SPAC1F8.04c – Uncharacterized protein C1F8.04c, Schizosaccharomyces pombe

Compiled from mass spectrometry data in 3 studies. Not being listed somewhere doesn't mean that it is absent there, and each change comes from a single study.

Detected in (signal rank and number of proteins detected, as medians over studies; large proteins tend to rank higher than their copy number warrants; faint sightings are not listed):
  cultured cells	no. 400 of 3000 (2 studies, 290 to 500)

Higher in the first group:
  phosphate-free medium for 4 h vs before starvation — Schizosaccharomyces pombe whole-cell lysates — 1.5-fold
  phosphate-free medium for 8 h vs before starvation — Schizosaccharomyces pombe whole-cell lysates — 8.2-fold
  phosphate-free medium for 12 h vs before starvation — Schizosaccharomyces pombe whole-cell lysates — 12-fold
  phosphate-free medium for 24 h vs before starvation — Schizosaccharomyces pombe whole-cell lysates — 22-fold